Title: Proteins differing between fresh-frozen rat kidney and liver (rows 1–348 of 1044)

Kidney and liver were collected from the same adult rats, and one half of each organ was snap-frozen and analysed by data-independent acquisition mass spectrometry. The comparison contrasts kidney with liver, so it reflects the different cell types and functions of the two organs.

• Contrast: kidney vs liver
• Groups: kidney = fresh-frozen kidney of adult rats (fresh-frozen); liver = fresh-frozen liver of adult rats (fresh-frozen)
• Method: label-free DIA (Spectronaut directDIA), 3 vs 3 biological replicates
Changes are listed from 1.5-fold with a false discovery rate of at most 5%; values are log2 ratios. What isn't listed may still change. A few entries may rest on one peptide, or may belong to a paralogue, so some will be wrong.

Of 2112 proteins compared, 523 were higher and 521 lower in “kidney” than in “liver”.

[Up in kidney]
• Ldhb, L-lactate dehydrogenase B chain	+5.0, 3/3 agree
• Slc25a4, ADP/ATP translocase 1	+4.7, 2/2 agree
• Atp1b1, Sodium/potassium-transporting ATPase subunit beta-1	+4.4, 3/3 agree
• Dab2, Disabled homolog 2	+4.2, 3/3 agree
• Hao2, 2-Hydroxyacid oxidase 2	+4.0, 3/3 agree
• P02761, Major urinary protein	+3.9, 2/2 agree
• Acsm2, Acyl-coenzyme A synthetase ACSM2, mitochondrial	+3.6, 3/3 agree
• Dao, D-amino-acid oxidase	+3.6, 3/3 agree
• Dpp7, Dipeptidyl peptidase 2	+3.4, 2/2 agree
• Col4a2, Collagen type IV alpha 2 chain	+3.3, 3/3 agree
• Atp1a1, Sodium/potassium-transporting ATPase subunit alpha-1	+3.3, 3/3 agree
• Gm2a, Ganglioside GM2 activator	+3.3, 3/3 agree
• Atp1a2, Sodium/potassium-transporting ATPase subunit alpha-2	+3.3, 3/3 agree
• Clic1, Chloride intracellular channel protein 1	+3.2, 2/2 agree
• Dpep1, Dipeptidase 1	+3.2, 3/3 agree
• Abcg2, Broad substrate specificity ATP-binding cassette transporter ABCG2	+3.2, 3/3 agree
• Atp6v1g1, V-type proton ATPase subunit G	+3.1, 3/3 agree
• Pdzk1, Na(+)/H(+) exchange regulatory cofactor NHE-RF3	+2.9, 3/3 agree
• Sult1c2a, Sulfotransferase 1C2A	+2.9, 3/3 agree
• Cryl1, Lambda-crystallin homolog	+2.9, 3/3 agree
• Atp6v1e1, ATPase H+ transporting V1 subunit E1	+2.9, 3/3 agree
• Atp6v1a, V-type proton ATPase catalytic subunit A	+2.8, 3/3 agree
• Anpep, Aminopeptidase N	+2.8, 3/3 agree
• Psat1, Phosphoserine aminotransferase	+2.8, 3/3 agree
• Sntb2, Beta-2-syntrophin	+2.7, 3/3 agree
• Phgdh, D-3-phosphoglycerate dehydrogenase	+2.7, 3/3 agree
• Atp6v1b2, V-type proton ATPase subunit B, brain isoform	+2.7, 3/3 agree
• Tmlhe, Trimethyllysine dioxygenase, mitochondrial	+2.7, 3/3 agree
• Cryz, Quinone oxidoreductase	+2.7, 3/3 agree
• Pepd, Xaa-Pro dipeptidase	+2.6, 3/3 agree
• Myo6, Unconventional myosin-VI	+2.6, 2/2 agree
• Ctsl, Procathepsin L	+2.6, 2/2 agree
• Obp3, Alpha-2u globulin PGCL4	+2.6, 2/2 agree
• Acy1a, Aminoacylase-1A	+2.6, 3/3 agree
• Pyroxd2, Pyridine nucleotide-disulfide oxidoreductase domain-containing protein 2	+2.5, 3/3 agree
• Cotl1, Coactosin-like protein	+2.5, 3/3 agree
• Aldoa, Fructose-bisphosphate aldolase A	+2.5, 3/3 agree
• LOC500473	+2.5, 3/3 agree
• Akr1a1, Aldo-keto reductase family 1 member A1	+2.4, 3/3 agree
• Sult1c2, Sulfotransferase	+2.4, 2/2 agree
• Lgmn, Legumain	+2.3, 3/3 agree
• Enpep, Aminopeptidase	+2.3, 3/3 agree
• Clic4, Chloride intracellular channel protein	+2.2, 3/3 agree
• Msn	+2.2, 3/3 agree
• Atp6v1g2, V-type proton ATPase subunit G	+2.2, 2/2 agree
• Hspg2, Basement membrane-specific heparan sulfate proteoglycan core protein	+2.2, 3/3 agree
• Lgals1, Galectin-1	+2.2, 3/3 agree
• Atp6v1h, V-type proton ATPase subunit H	+2.1, 3/3 agree
• Ctsa, Carboxypeptidase	+2.1, 3/3 agree
• Scpep1, Retinoid-inducible serine carboxypeptidase	+2.1, 3/3 agree
• Nherf1, Na(+)/H(+) exchange regulatory cofactor NHE-RF1	+2.1, 3/3 agree
• Aco2, Aconitate hydratase, mitochondrial	+2.1, 3/3 agree
• Gsn, Gelsolin	+2.1, 3/3 agree
• Pkm, Pyruvate kinase PKM	+2.1, 3/3 agree
• Agxt2, Alanine--glyoxylate aminotransferase 2, mitochondrial	+2.1, 3/3 agree
• Idh2, Isocitrate dehydrogenase [NADP], mitochondrial	+2.1, 3/3 agree
• Cndp2, Cytosolic non-specific dipeptidase	+2.1, 3/3 agree
• Col18a1, Collagen alpha-1(XVIII) chain	+2.1, 3/3 agree
• Hykk, Hydroxylysine kinase	+2.1, 3/3 agree
• Anxa1, Annexin A1	+2.1, 3/3 agree
• Gstp1, Glutathione S-transferase P	+2.0, 3/3 agree
• Ahcyl1, Adenosylhomocysteinase-like 1	+1.9, 2/2 agree
• Ahnak, AHNAK nucleoprotein	+1.9, 3/3 agree
• Ctsb, Cathepsin B	+1.9, 3/3 agree
• Kyat1, Kynurenine--oxoglutarate transaminase 1	+1.9, 3/3 agree
• Ak4, Adenylate kinase 4, mitochondrial	+1.9, 3/3 agree
• Fuca1, Tissue alpha-L-fucosidase	+1.9, 2/2 agree
• Ces2e, Pyrethroid hydrolase Ces2e	+1.8, 3/3 agree
• Cpq, Carboxypeptidase Q	+1.8, 3/3 agree
• Gng12, Guanine nucleotide-binding protein subunit gamma	+1.8, 2/2 agree
• Mpi, Mannose-6-phosphate isomerase	+1.8, 2/2 agree
• Idh3a, Isocitrate dehydrogenase [NAD] subunit alpha, mitochondrial	+1.8, 3/3 agree
• Cyp4a2, Cytochrome P450 4A2	+1.8, 3/3 agree
• Ckap4, Cytoskeleton-associated protein 4	+1.8, 3/3 agree
• Ddah1, N(G),N(G)-dimethylarginine dimethylaminohydrolase 1	+1.8, 3/3 agree
• Acy3, N-acyl-aromatic-L-amino acid amidohydrolase (carboxylate-forming)	+1.8, 3/3 agree
• Thnsl2, Threonine synthase-like 2	+1.7, 3/3 agree
• Npc2, NPC intracellular cholesterol transporter 2	+1.7, 3/3 agree
• Eno3, Beta-enolase	+1.7, 2/2 agree
• S100a10, Protein S100-A10	+1.7, 2/2 agree
• Snx6, Sorting nexin	+1.7, 2/2 agree
• Aspa, Aspartoacylase	+1.7, 3/3 agree
• Xpnpep1, X-prolyl aminopeptidase 1	+1.7, 3/3 agree
• Idh3g, Isocitrate dehydrogenase [NAD] subunit, mitochondrial	+1.7, 3/3 agree
• Idh3B, Isocitrate dehydrogenase [NAD] subunit beta, mitochondrial	+1.7, 3/3 agree
• Ogdh, 2-oxoglutarate dehydrogenase complex component E1	+1.7, 3/3 agree
• Dpp4, Dipeptidyl peptidase 4	+1.7, 3/3 agree

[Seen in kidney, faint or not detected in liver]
• Lyz1, Lysozyme C-1	3/3 replicates
• Gatm, Glycine amidinotransferase, mitochondrial	3/3 replicates
• Calb1, Calbindin	3/3 replicates
• Ezr, Ezrin	3/3 replicates
• Atp5mpl, ATP synthase subunit ATP5MPL, mitochondrial	3/3 replicates
• Mgam, Maltase-glucoamylase 2	3/3 replicates
• Pdzk1ip1, PDZK1-interacting protein 1	3/3 replicates
• Slc4a4, Electrogenic sodium bicarbonate cotransporter 1	3/3 replicates
• Pter, N-acetyltaurine hydrolase	3/3 replicates
• LOC500846, Uncharacterized protein	3/3 replicates
• Ndrg1, Protein NDRG1	3/3 replicates
• Slc22a6, Solute carrier family 22 member 6	3/3 replicates
• Lrp2, Low-density lipoprotein receptor-related protein 2	3/3 replicates
• Vil1	3/3 replicates
• Glod5, Glyoxalase domain containing 5	3/3 replicates
• Nid1, Nidogen 1	3/3 replicates
• Fam151a, Protein FAM151A	3/3 replicates
• Atp6v0a4, V-type proton ATPase subunit a	3/3 replicates
• Miox, Inositol oxygenase	3/3 replicates
• Atp6v1f, V-type proton ATPase subunit F	3/3 replicates
• Acss1, Acetyl-coenzyme A synthetase	3/3 replicates
• Epb41l3, Erythrocyte membrane protein band 4.1-like 3	3/3 replicates
• Gnpda1, Glucosamine-6-phosphate isomerase	3/3 replicates
• Gls, Glutaminase kidney isoform, mitochondrial	3/3 replicates
• Napsa, Napsin A aspartic peptidase	3/3 replicates
• Slc3a1, Amino acid transporter heavy chain SLC3A1	3/3 replicates
• Bdh2, Dehydrogenase/reductase SDR family member 6	3/3 replicates
• Lamc1, Laminin subunit gamma-1	3/3 replicates
• Palm, Paralemmin-1	3/3 replicates
• Itga6, Integrin subunit alpha 6	3/3 replicates
• Cst3, Cystatin-C	3/3 replicates
• Itpr1, Inositol 1,4,5-trisphosphate-gated calcium channel ITPR1	3/3 replicates
• Col4a1, Collagen type IV alpha 1 chain	3/3 replicates
• Ak1, Adenylate kinase isoenzyme 1	3/3 replicates
• Xpnpep2, Xaa-Pro aminopeptidase 2	3/3 replicates
• Cltrn, Collectrin	3/3 replicates
• Tinag, Tubulointerstitial nephritis antigen-like	3/3 replicates
• Atp6v1c1, V-type proton ATPase subunit C 1	3/3 replicates
• Ca5b, Carbonic anhydrase 5B, mitochondrial	3/3 replicates
• Acmsd, 2-amino-3-carboxymuconate-6-semialdehyde decarboxylase	3/3 replicates
• Col6a5, Collagen alpha-5(VI) chain	3/3 replicates
• Rhoc, Ras homolog gene family, member C	3/3 replicates
• Fn3k, protein-ribulosamine 3-kinase	3/3 replicates
• Cdh16, Cadherin-16	3/3 replicates
• Akr1b10, aldose reductase	3/3 replicates
• Ckmt1, Creatine kinase U-type, mitochondrial	3/3 replicates
• Nat8b, N-acetyltransferase 8B	3/3 replicates
• Gba3, Cytosolic beta-glucosidase	3/3 replicates
• Susd2, Sushi domain containing 2	3/3 replicates
• Ggt1, Glutathione hydrolase 1 proenzyme	3/3 replicates
• Hexa, Beta-hexosaminidase subunit alpha	3/3 replicates
• Slc6a19, Sodium-dependent neutral amino acid transporter B(0)AT1	3/3 replicates
• Folh1, Glutamate carboxypeptidase 2	3/3 replicates
• Cisd3, CDGSH iron sulfur domain 3	3/3 replicates
• Slc7a9, b(0,+)-type amino acid transporter 1	3/3 replicates
• Col12a1, Collagen type XII alpha 1 chain	3/3 replicates
• S100a6, Protein S100-A6	3/3 replicates
• Hsd11b2, 11-beta-hydroxysteroid dehydrogenase type 2	3/3 replicates
• Bcat2, Branched-chain-amino-acid aminotransferase, mitochondrial	3/3 replicates
• Lamb1, Laminin subunit beta-1	3/3 replicates
• Nid2, Nidogen-2	3/3 replicates
• Alpl, Alkaline phosphatase, tissue-nonspecific isozyme	3/3 replicates
• Ca12, Carbonic anhydrase	3/3 replicates
• Cd59, CD59 glycoprotein	3/3 replicates
• Cdhr5, Cadherin-related family member 5	3/3 replicates
• Ush1c, USH1 protein network component harmonin	3/3 replicates
• Mep1a, Meprin A subunit alpha	3/3 replicates
• Bcam, Basal cell adhesion molecule	3/3 replicates
• Pfkm, ATP-dependent 6-phosphofructokinase	3/3 replicates
• Arl6ip1, ADP-ribosylation factor like GTPase 6 interacting protein 1	3/3 replicates
• Ppic, Peptidyl-prolyl cis-trans isomerase	3/3 replicates
• Slc22a2, Solute carrier family 22 member 2	3/3 replicates
• Podxl, Podocalyxin	3/3 replicates
• Uap1l1, UDP-N-acetylhexosamine pyrophosphorylase-like protein 1	3/3 replicates
• Fxyd2, FXYD domain-containing ion transport regulator	3/3 replicates
• Baiap2, BAR/IMD domain-containing adapter protein 2	3/3 replicates
• Lamb2, Laminin subunit beta-2	3/3 replicates
• Folr1, Folate receptor alpha	3/3 replicates
• Slc43a2, Large neutral amino acids transporter small subunit 4	3/3 replicates
• Nipsnap2, Glioblastoma amplified sequence	3/3 replicates
• Aif1l, Allograft inflammatory factor 1-like	3/3 replicates
• Atp6v1b1, Vacuolar proton pump subunit B	3/3 replicates
• Atp6v1d, V-type proton ATPase subunit D	3/3 replicates
• Lama5, Laminin subunit alpha 5	3/3 replicates
• Entpd2, Ectonucleoside triphosphate diphosphohydrolase 2	3/3 replicates
• Epcam, Epithelial cell adhesion molecule	3/3 replicates
• Slc34a1, Sodium-dependent phosphate transport protein 2A	3/3 replicates

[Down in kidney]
• Fabp1, Fatty acid-binding protein, liver	-7.3, 2/2 agree
• Baat, Bile acid-CoA:amino acid N-acyltransferase	-6.1, 2/2 agree
• Bhmt, Betaine-homocysteine S-methyltransferase	-5.4, 3/3 agree
• Ca3, Carbonic anhydrase 3	-5.4, 3/3 agree
• Gstm1, Glutathione S-transferase Mu 1	-5.0, 3/3 agree
• Sult1a1, Sulfotransferase 1A1	-5.0, 2/2 agree
• Akr1c9, 3-alpha-hydroxysteroid dehydrogenase	-4.3, 2/2 agree
• Hmgcs1, Hydroxymethylglutaryl-CoA synthase, cytoplasmic	-4.2, 2/2 agree
• Bdh1, D-beta-hydroxybutyrate dehydrogenase, mitochondrial	-4.0, 3/3 agree
• Rgn, Regucalcin	-3.9, 3/3 agree
• Gsta2, Glutathione S-transferase alpha-2	-3.8, 2/2 agree
• Acsm1, medium-chain acyl-CoA ligase	-3.8, 3/3 agree
• Mgst1, Microsomal glutathione S-transferase 1	-3.8, 3/3 agree
• Gstm2, Glutathione S-transferase Mu 2	-3.8, 3/3 agree
• Krt18, Keratin, type I cytoskeletal 18	-3.7, 3/3 agree
• Krt8, Keratin, type II cytoskeletal 8	-3.7, 3/3 agree
• Cyp2d26, Cytochrome P450 2D26	-3.7, 3/3 agree
• Gnmt, Glycine N-methyltransferase	-3.7, 3/3 agree
• Adh1, Alcohol dehydrogenase 1	-3.4, 3/3 agree
• Stard10, StAR-related lipid transfer domain containing 10	-3.4, 3/3 agree
• Fdps, Farnesyl pyrophosphate synthase	-3.4, 3/3 agree
• Aldh3a2, Aldehyde dehydrogenase	-3.3, 3/3 agree
• Pygl, Glycogen phosphorylase, liver form	-3.2, 3/3 agree
• Maob, Amine oxidase [flavin-containing] B	-3.2, 3/3 agree
• Cyp2e1, Cytochrome P450 2E1	-3.2, 3/3 agree
• Cyp2d1, Cytochrome P450	-3.0, 2/2 agree
• Csad, Cysteine sulfinic acid decarboxylase	-2.9, 3/3 agree
• Ephx1, Epoxide hydrolase 1	-2.9, 3/3 agree
• Glyatl1, Glycine N-acyltransferase-like protein	-2.9, 3/3 agree
• Cth, Cystathionine gamma-lyase	-2.8, 3/3 agree
• Kyat3, Kynurenine--oxoglutarate transaminase 3	-2.7, 3/3 agree
• Papss2	-2.7, 2/2 agree
• Hsd11b1, 11-beta-hydroxysteroid dehydrogenase 1	-2.6, 3/3 agree
• Gstm7, Glutathione S-transferase Mu 7	-2.6, 3/3 agree
• Ugt2b15, UDP-glucuronosyltransferase 2B15	-2.6, 3/3 agree
• Ces1d, Carboxylic ester hydrolase	-2.6, 3/3 agree
• Nadk2, NAD kinase 2, mitochondrial	-2.6, 3/3 agree
• Gbe1, 1,4-alpha-glucan branching enzyme	-2.5, 3/3 agree
• Ugp2, UTP--glucose-1-phosphate uridylyltransferase	-2.5, 3/3 agree
• Acsl1, Long-chain-fatty-acid--CoA ligase 1	-2.5, 3/3 agree
• Ugt2b34, UDP-glucuronosyltransferase	-2.5, 2/2 agree
• P4hb, Protein disulfide-isomerase	-2.5, 3/3 agree
• Agl, Glycogen debranching enzyme	-2.5, 3/3 agree
• Pdia4, Protein disulfide-isomerase A4	-2.5, 3/3 agree
• Rdh16, Retinol dehydrogenase 16	-2.4, 3/3 agree
• Cyb5a, Cytochrome b5	-2.4, 3/3 agree
• Aldh1l2, 10-formyltetrahydrofolate dehydrogenase	-2.4, 3/3 agree
• Gls2, Glutaminase liver isoform, mitochondrial	-2.4, 2/2 agree
• P21794, Hormone-induced protein 70 kDa	-2.4, 3/3 agree
• Ldha, L-lactate dehydrogenase A chain	-2.4, 3/3 agree
• Sult1b1, Sulfotransferase 1B1	-2.4, 3/3 agree
• Tmt1b, Thiol S-methyltransferase TMT1B	-2.3, 3/3 agree
• Cers2, Ceramide synthase 2	-2.3, 2/2 agree
• Pygm, Alpha-1,4 glucan phosphorylase	-2.3, 3/3 agree
• Pklr, Pyruvate kinase PKLR	-2.3, 3/3 agree
• Mat2a, S-adenosylmethionine synthase	-2.3, 3/3 agree
• Fmo5, Flavin-containing monooxygenase 5	-2.3, 2/2 agree
• Gstz1, Maleylacetoacetate isomerase	-2.2, 3/3 agree
• Dnajc3, DnaJ homolog subfamily C member 3	-2.2, 2/2 agree
• Prdx4, Peroxiredoxin-4	-2.2, 3/3 agree
• Hacl1, 2-hydroxyacyl-CoA lyase 1	-2.2, 3/3 agree
• Scp2, Sterol carrier protein 2	-2.2, 3/3 agree
• Ppa1	-2.1, 3/3 agree
• Aldh1l1, Cytosolic 10-formyltetrahydrofolate dehydrogenase	-2.1, 3/3 agree
• Hdhd3	-2.1, 3/3 agree
• Ces1e, Carboxylesterase 1E	-2.1, 2/2 agree
• Rdh11, NADP-retinol dehydrogenase	-2.0, 3/3 agree
• Bhmt2, S-methylmethionine--homocysteine S-methyltransferase BHMT2	-2.0, 3/3 agree
• LOC120093108, Dehydrogenase/reductase SDR family member 7-like	-2.0, 2/2 agree
• Rrbp1, Ribosome-binding protein 1	-2.0, 3/3 agree
• Aldh5a1, Succinate-semialdehyde dehydrogenase, mitochondrial	-2.0, 3/3 agree
• Mcfd2, Multiple coagulation factor deficiency protein 2 homolog	-2.0, 2/2 agree
• Creg1, Cellular repressor of E1A-stimulated genes 1	-2.0, 2/2 agree
• P81828, Urinary protein 2	-1.9, 3/3 agree
• Dpys, Dihydropyrimidinase	-1.9, 3/3 agree
• Upb1, Beta-ureidopropionase	-1.9, 3/3 agree
• Coq8a, Atypical kinase COQ8A, mitochondrial	-1.9, 3/3 agree
• Nucb2, Nucleobindin-2	-1.9, 3/3 agree
• Pdlim1, PDZ and LIM domain protein 1	-1.9, 3/3 agree
• Cpox, Oxygen-dependent coproporphyrinogen-III oxidase, mitochondrial	-1.8, 3/3 agree
• Pdia6, Protein disulfide-isomerase A6	-1.8, 3/3 agree
• Pgrmc1, Membrane-associated progesterone receptor component 1	-1.8, 3/3 agree
• Ahcy, Adenosylhomocysteinase	-1.8, 3/3 agree
• Manf, Mesencephalic astrocyte-derived neurotrophic factor	-1.8, 3/3 agree
• Cat, Catalase	-1.8, 3/3 agree
• Acox3, Acyl-coenzyme A oxidase	-1.8, 3/3 agree
• Gamt, Guanidinoacetate N-methyltransferase	-1.7, 3/3 agree

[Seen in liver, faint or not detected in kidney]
• Otc, Ornithine transcarbamylase, mitochondrial	3/3 replicates
• Gulo, L-gulonolactone oxidase	3/3 replicates
• AC114845.1, UDP-glucuronosyltransferase	3/3 replicates
• Mat1a, S-adenosylmethionine synthase	3/3 replicates
• Hsd17b2, Estradiol 17-beta-dehydrogenase 2	3/3 replicates
• Acox2, Acyl-coenzyme A oxidase	3/3 replicates
• Uox, Uricase	3/3 replicates
• Nsdhl, Sterol-4-alpha-carboxylate 3-dehydrogenase, decarboxylating	3/3 replicates
• Rdh7, Retinol dehydrogenase 7	3/3 replicates
• Hsd3b5, NADPH-dependent 3-keto-steroid reductase Hsd3b5	3/3 replicates
• Pon1, Serum paraoxonase/arylesterase 1	3/3 replicates
• Ftcd, Formimidoyltransferase-cyclodeaminase	3/3 replicates
• Cyp2b3, Cytochrome P450 2B3	3/3 replicates
• Sult2a1, Sulfotransferase 2A1	3/3 replicates
• Sec14l4, SEC14-like lipid binding 4	3/3 replicates
• Sec14l2, SEC14-like lipid binding 2	3/3 replicates
• Urah, 5-hydroxyisourate hydrolase	3/3 replicates
• Cyp2c7	3/3 replicates
• Cyp2a1, Cytochrome P450 2A1	3/3 replicates
• Amdhd1, Probable imidazolonepropionase	3/3 replicates
• Hsd17b13, 17-beta-hydroxysteroid dehydrogenase 13	3/3 replicates
• Pon3, Serum paraoxonase/lactonase 3	3/3 replicates
• Uroc1, Urocanate hydratase	3/3 replicates
• Atl2, Atlastin GTPase 2	3/3 replicates
• Akr1c12, Aldo-keto reductase family 1, member C12	3/3 replicates
• Cyp3a18, Cytochrome P450 3A18	3/3 replicates
• Cyp2d3, Cytochrome P450 2D3	3/3 replicates
• Hao1, 2-Hydroxyacid oxidase 1	3/3 replicates
• Ugt2b37, UDP-glucuronosyltransferase	3/3 replicates
• Cyp2c6, unspecific monooxygenase	3/3 replicates
• Asgr1, Asialoglycoprotein receptor 1	3/3 replicates
• Ugt2b, UDP-glucuronosyltransferase 2B2	3/3 replicates
• Hal, Histidine ammonia-lyase	3/3 replicates
• Tymp, Thymidine phosphorylase	3/3 replicates
• Acnat2, Acyl-coenzyme A amino acid N-acyltransferase 2	3/3 replicates
• Gckr, Glucokinase regulatory protein	3/3 replicates
• Cyp2c55, Cytochrome P450 2C55	3/3 replicates
• Aox1, Aldehyde oxidase 1	3/3 replicates
• Stbd1, Starch-binding domain-containing protein 1	3/3 replicates
• Hsd17b6, 17-beta-hydroxysteroid dehydrogenase type 6	3/3 replicates
• Gne, Bifunctional UDP-N-acetylglucosamine 2-epimerase/N-acetylmannosamine kinase	3/3 replicates
• Cyp2c70, Cytochrome P450 2C70	3/3 replicates
• Ttpa, Alpha-tocopherol transfer protein	3/3 replicates
• Bbox1, Gamma-butyrobetaine dioxygenase	3/3 replicates
• Ugt1a5, UDP-glucuronosyltransferase 1A5	3/3 replicates
• Urad, 2-oxo-4-hydroxy-4-carboxy-5-ureidoimidazoline decarboxylase	3/3 replicates
• Cyp2c13, Cytochrome P450, family 2, subfamily c, polypeptide 13	3/3 replicates
• Mttp, Microsomal triglyceride transfer protein large subunit	3/3 replicates
• Soat2, Sterol O-acyltransferase 2	3/3 replicates
• Ceacam1, Cell adhesion molecule CEACAM1	3/3 replicates
• Pfkfb1, 6-phosphofructo-2-kinase/fructose-2,6-bisphosphatase 1	3/3 replicates
• Gck, Hexokinase-4	3/3 replicates
• Slc25a22, Mitochondrial glutamate carrier 1	3/3 replicates
• Mbl1, Mannose-binding protein A	3/3 replicates
• Cyp3a2, Cytochrome P450 3A2	3/3 replicates
• Fkbp11, peptidylprolyl isomerase	3/3 replicates
• Fxyd1, Phospholemman	3/3 replicates
• Aadac, Arylacetamide deacetylase	3/3 replicates
• Agxt, Alanine--glyoxylate aminotransferase	3/3 replicates
• RGD1309362, Similar to interferon-inducible GTPase	3/3 replicates
• Pigr, Polymeric immunoglobulin receptor	3/3 replicates
• Cyp27a1, Sterol 26-hydroxylase, mitochondrial	3/3 replicates
• Gstm4, Glutathione S-transferase Mu 4	3/3 replicates
• Mbl2, Mannose-binding protein C	3/3 replicates
• Slco1a4, Solute carrier organic anion transporter family member 1A4	3/3 replicates
• Cyp2a2, Cytochrome P450 2A2	3/3 replicates
• Cyp2b12, Cytochrome P450 2B12	3/3 replicates
• Gpt2, alanine transaminase	3/3 replicates
• Eppk1, Epiplakin 1	3/3 replicates
• Plbd1, Phospholipase B-like 1	3/3 replicates
• Acot12, Acetyl-coenzyme A thioesterase	3/3 replicates
• Cyp4a10, Cytochrome P450 4A10	3/3 replicates
• Cyp1a2, Cytochrome P450 1A2	3/3 replicates
• Asgr2, Asialoglycoprotein receptor 2	3/3 replicates
• Mvd, Diphosphomevalonate decarboxylase	3/3 replicates
• Abcb11, Bile salt export pump	3/3 replicates
• Ust5r, Integral membrane transport protein UST5r	3/3 replicates
• Nipsnap3a, Nipsnap homolog 3A (C. elegans)	3/3 replicates
• Cyp2b1/Cyp2b2, Cytochrome P450 2B1	3/3 replicates
• Fdft1, Squalene synthase	3/3 replicates
• Sds, L-serine dehydratase/L-threonine deaminase	3/3 replicates
• Dhcr24, Delta(24)-sterol reductase	3/3 replicates
• Mrc1, Macrophage mannose receptor 1	3/3 replicates
• Atp11c, Phospholipid-transporting ATPase	3/3 replicates
• Sel1l, SEL1L adaptor subunit of SYVN1 ubiquitin ligase	3/3 replicates
• Stim1, Stromal interaction molecule 1	3/3 replicates
• Egfr, Receptor protein-tyrosine kinase	3/3 replicates

Kidney transport and tubule proteins such as megalin (Lrp2), cadherin-16, the organic anion transporter Slc22a6, the bicarbonate cotransporter Slc4a4, calbindin and FXYD2 were detected only in kidney, with Na/K-ATPase and V-ATPase subunits much higher. Liver instead carries urea-cycle, bile acid, cytochrome P450 and glutathione S-transferase enzymes. Major urinary protein, made in liver, is higher in kidney, consistent with its known accumulation in rat renal tubules.